**Saccharomyces cerevisiae URE2, Transcriptional regulator URE2 [P23202]**

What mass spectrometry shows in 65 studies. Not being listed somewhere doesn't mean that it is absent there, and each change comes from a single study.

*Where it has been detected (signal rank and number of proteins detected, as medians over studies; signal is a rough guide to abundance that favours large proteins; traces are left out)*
cultured cells	#1400 of 3400 (60 studies, middle half 1200 to 1700)
meiotic cells	#1500 of 2600 (1 study)
colonies	#1600 of 2500 (1 study)

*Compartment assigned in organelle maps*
cytosol	yeast cells

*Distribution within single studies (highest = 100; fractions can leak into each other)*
fractions of cultured cells: 50 kDa filter retentate 100, 30 kDa filter retentate 46
fractions of cultured cells: cytosol 100, 12,000 g pellet 42, 6,000 g pellet 42, 1,000 g pellet 40, down to 78,000 g pellet 31

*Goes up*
Saccharomyces cerevisiae cells; 37 °C for 60 min vs 25 °C, Hsf1-depleted Msn2/4-deleted cells: 2x (n=3)
Saccharomyces cerevisiae cells; Hsf1 depletion with Msn2/Msn4 deletion vs wild type, at 37 °C for 60 min: 2.6x (n=3)
Saccharomyces cerevisiae anchor-away strain cells; Hsf1 depletion with Msn2/Msn4 deletion vs control strain, at 37 °C for 30 min: 2.2x (n=3)
clarified lysate of Saccharomyces cerevisiae BY4742 cells from log-phase culture; desiccated and rehydrated soluble fraction vs total lysate: 1.7x (n=3)

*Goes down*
Saccharomyces cerevisiae chemostat cultures at dilution rate 0.2 per hour; nitrogen limitation (C/N 30) vs carbon limitation: 1.6x (n=2)
Saccharomyces cerevisiae chemostat cultures at dilution rate 0.2 per hour; nitrogen limitation (C/N 50) vs carbon limitation: 1.9x (n=2)

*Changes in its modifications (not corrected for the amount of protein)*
S68 phosphorylation (P23202): Saccharomyces cerevisiae wild-type cells grown in synthetic dextrose complete medium; nitrogen starvation vs exponential growth, wild type: 1.9x lower (n=6)